Title: Gng4 (Guanine nucleotide-binding protein G(I)/G(S)/G(O) subunit gamma-4) in Mus musculus

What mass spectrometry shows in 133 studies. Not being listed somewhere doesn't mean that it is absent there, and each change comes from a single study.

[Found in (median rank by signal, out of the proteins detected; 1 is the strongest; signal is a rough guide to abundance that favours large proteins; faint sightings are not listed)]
* olfactory bulb	#160 of 5200 (2 studies, 150 to 180)
* hypothalamus	#720 of 5100 (8 studies, middle half 570 to 1300)
* mixed forebrain culture	#600 of 3300 (1 study)
* frontal cortex	#680 of 4200 (3 studies, 390 to 1600)
* medial forebrain bundle	#540 of 1500 (1 study)
* cortical neurons	#980 of 4700 (4 studies, 370 to 4500)
* pancreatic islets	#1300 of 5900 (3 studies, 900 to 1900)
* brain	#1400 of 5800 (33 studies, middle half 1100 to 2000)
* ventral mesencephalon	#720 of 1500 (1 study)
* cerebral cortex	#1400 of 5000 (13 studies, middle half 990 to 2100)
* nucleus accumbens	#860 of 1900 (3 studies, 540 to 2000)
* suprachiasmatic nucleus	#800 of 1500 (1 study)
* caudate putamen	#790 of 1500 (1 study)
* hippocampus	#1400 of 4300 (32 studies, middle half 1100 to 1800)
* striatum	#1800 of 6100 (6 studies, 700 to 4100)
* spinal cord	#1500 of 3500 (3 studies, 1400 to 3800)
* retina	#1800 of 4500 (5 studies, 950 to 4400)
* ventral tegmental area	#1600 of 3200 (1 study)
* hippocampal CA pyramidal cell layer	#1800 of 3800 (1 study)
* corpus callosum	#2100 of 5100 (2 studies, 1300 to 2900)
* cortex	#2000 of 4200 (3 studies, 670 to 3800)
* cultured hippocampal neurons	#2000 of 4400 (1 study)
* thalamus	#2400 of 5200 (2 studies, 940 to 3900)
* primary neurons	#3200 of 9200 (1 study)
* prefrontal cortex	#2700 of 6300 (2 studies, 2200 to 3200)
* cerebellum	#2800 of 6300 (2 studies, 1900 to 3800)
* hippocampal neurons	#3600 of 8000 (1 study)
* MIN6 cells	#4200 of 8300 (1 study)
* dentate gyrus	#3200 of 4700 (1 study)
* intestine	#4500 of 7800 (2 studies, 4400 to 4600)
* small intestine	#4500 of 6900 (1 study)
* stomach	#5200 of 8000 (2 studies, 4800 to 5600)
* colon	#6100 of 9400 (2 studies, 5600 to 6500)

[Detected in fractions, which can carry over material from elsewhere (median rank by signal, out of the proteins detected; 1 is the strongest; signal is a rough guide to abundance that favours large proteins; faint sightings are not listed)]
* cortical neuron neurites, neurites	#350 of 4500 (1 study)
* cortical neuron soma, soma	#440 of 5800 (1 study)
* inferior colliculus, synaptosome-enriched P2 fraction	#700 of 4700 (1 study)
* hippocampus, synaptosomes	#940 of 5000 (3 studies, 620 to 2100)
* brain, extracellular vesicles	#820 of 3700 (1 study)
* striatum, synaptic membranes	#790 of 3000 (1 study)
* brain, synaptoneurosomes	#1200 of 4300 (1 study)
* striatum, synaptosomes	#1700 of 7800 (1 study)
* cerebral cortex, synaptosomes	#1900 of 8100 (1 study)

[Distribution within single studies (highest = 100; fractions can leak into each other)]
* cerebral cortex 100, hippocampus 65, cerebellum 29
* brain 100, kidney 9, liver 7
* olfactory bulb 100, septum 28, frontal cortex 28, tectum 27, down to cerebellum 2

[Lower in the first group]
* intestinal epithelial cells isolated from the colon of mice; wild-type Citrobacter rodentium infection vs uninfected: 1.4× (n=2)

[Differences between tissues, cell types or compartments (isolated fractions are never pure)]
* Mus musculus; brain capillary fraction vs whole brain lysate: 9.3× lower (n=4)
* Mus musculus; isolated brain endothelial cells vs full brain tissue: 37× lower (n=4)
* Mus musculus synaptic membranes; cerebellum vs hippocampus, males: 5.7× lower (n=4)
* Mus musculus; cerebellum vs frontal cortex: 16× lower (n=8)
* Mus musculus; hippocampus vs cerebral cortex: 2.1× lower (n=16)
* Mus musculus; kidney vs brain: 12× lower (n=2)
* Mus musculus; liver vs brain: 14× lower (n=2)